Proximity interactome of glaucoma-associated optineurin E50K tagged with BirA* in human hTERT RPE-1 cells

The E50K substitution in optineurin (OPTN) is associated with primary open-angle glaucoma, and this variant forms perinuclear foci even without an immune stimulus. In this experiment, RPE-1 retinal pigment epithelial cells stably expressed OPTN E50K with the biotin ligase BirA* fused to its C-terminus. After biotin labelling, biotinylated proteins near the bait were collected on streptavidin beads. These pull-downs were compared with pull-downs from cells expressing BirA* alone.

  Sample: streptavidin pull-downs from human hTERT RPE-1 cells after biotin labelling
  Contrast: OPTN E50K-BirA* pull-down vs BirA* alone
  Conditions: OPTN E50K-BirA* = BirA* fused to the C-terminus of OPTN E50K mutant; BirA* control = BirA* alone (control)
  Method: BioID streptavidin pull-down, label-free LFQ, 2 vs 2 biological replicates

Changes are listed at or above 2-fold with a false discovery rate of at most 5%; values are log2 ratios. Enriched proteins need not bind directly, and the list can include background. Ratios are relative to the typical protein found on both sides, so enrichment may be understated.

Of 583 proteins compared, 25 were enriched.

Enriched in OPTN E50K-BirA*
  OPTN, Optineurin | +15.5, 2/2 agree
  MTMR6, Phosphatidylinositol-3,5-bisphosphate 3-phosphatase MTMR6 | +3.9, 2/2 agree
  CYLD, Ubiquitin carboxyl-terminal hydrolase CYLD | +3.4, 2/2 agree
  DYNLL1, Dynein light chain 1, cytoplasmic | +3.3, 2/2 agree
  DNAJB1, DnaJ homolog subfamily B member 1 | +2.5, 2/2 agree
  TBC1D15, TBC1 domain family member 15 | +2.2, 2/2 agree
  AIMP1, Aminoacyl tRNA synthase complex-interacting multifunctional protein 1 | +1.9, 2/2 agree
  TMEM263, Transmembrane protein 263 | +1.9, 2/2 agree
  SQSTM1, Sequestosome-1 | +1.8, 2/2 agree
  TBC1D2, TBC1 domain family member 2A | +1.7, 2/2 agree
  CCDC88A, Girdin | +1.6, 2/2 agree
  PPIA, Peptidyl-prolyl cis-trans isomerase A | +1.6, 2/2 agree
  COPA, Coatomer subunit alpha | +1.5, 2/2 agree
  PPP1R37, Protein phosphatase 1 regulatory subunit 37 | +1.5, 2/2 agree
  MRTFB, Myocardin-related transcription factor B | +1.4, 2/2 agree
  TBC1D5, TBC1 domain family member 5 | +1.3, 2/2 agree
  DYNC1H1, Cytoplasmic dynein 1 heavy chain 1 | +1.3, 2/2 agree
  USO1, General vesicular transport factor p115 | +1.3, 2/2 agree
  CAMK2D, Calcium/calmodulin-dependent protein kinase type II subunit delta | +1.3, 2/2 agree
  ARHGAP29, Rho GTPase-activating protein 29 | +1.3, 2/2 agree
  PPP1R13L, RelA-associated inhibitor | +1.1, 2/2 agree
  SH3RF1, E3 ubiquitin-protein ligase SH3RF1 | +1.1, 2/2 agree
  PHLDB1, Pleckstrin homology-like domain family B member 1 | +1.1, 2/2 agree
  RPL7, Large ribosomal subunit protein uL30 | +1.0, 2/2 agree
  USP15, Ubiquitin carboxyl-terminal hydrolase 15 | +1.0, 2/2 agree

The mutant bait strongly enriches MTMR6, CYLD and the dynein light chain DYNLL1, as well as the autophagy receptor SQSTM1 (p62), which also binds ubiquitinated cargo. Several Rab GTPase-activating proteins (TBC1D2, TBC1D5, TBC1D15) and the Golgi tethering factor p115 (USO1) point to vesicle trafficking near the Golgi. Proximity labelling identifies neighbours of the bait rather than confirmed direct interactors.